# Conserved oligomeric Golgi complex subunit 1 (COG1), Gallus gallus

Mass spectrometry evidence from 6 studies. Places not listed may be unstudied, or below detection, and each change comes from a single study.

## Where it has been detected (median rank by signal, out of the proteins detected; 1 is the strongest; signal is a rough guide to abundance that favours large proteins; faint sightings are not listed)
embryonic fibroblasts	no. 1500 of 2300 (1 study)
DT40 cells	no. 2600 of 5100 (2 studies, 2300 to 2800)
liver	no. 3100 of 5300 (1 study)
midbrain	no. 3300 of 5800 (1 study)
chondrogenic micromass culture	no. 3500 of 5900 (1 study)

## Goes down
day 6 vs day 1 of chondrogenic culture [chondrogenic micromass cultures from chicken embryonic limb bud chondroprogenitor cells]: 2.1x (n=3)